**yoaH UPF0181 protein YoaH, Escherichia coli**

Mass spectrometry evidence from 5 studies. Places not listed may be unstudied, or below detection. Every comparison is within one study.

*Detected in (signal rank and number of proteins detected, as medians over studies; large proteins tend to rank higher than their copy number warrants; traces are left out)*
  cultured cells — rank 1500 of 2100 (3 studies, 1000 to 1500)

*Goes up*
  valine added vs no addition, editing-deficient IleRS [Escherichia coli K-12 cells]: 1.6-fold (n=4)
  norvaline added vs no addition, editing-deficient IleRS [Escherichia coli K-12 cells]: 1.6-fold (n=4)
  2,2'-dipyridyl (iron chelation) vs no chelator, in tusA deletion [Escherichia coli BW25113 cells grown anaerobically in LB with nitrate]: 1.5-fold (n=3)